Bacillus subtilis dnaX – DNA polymerase III subunit tau [P09122]

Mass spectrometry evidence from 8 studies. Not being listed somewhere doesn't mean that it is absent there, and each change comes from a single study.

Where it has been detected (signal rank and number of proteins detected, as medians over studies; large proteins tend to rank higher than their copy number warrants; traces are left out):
- pellicle biofilm — no. 990 of 2500 (1 study)
- spores — no. 840 of 1800 (1 study)
- cultured cells — no. 860 of 1700 (6 studies, 590 to 1100)

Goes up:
- ymcA deletion vs wild type, late exponential phase — Bacillus subtilis 168 cells grown in LB — 1.6× (n=4)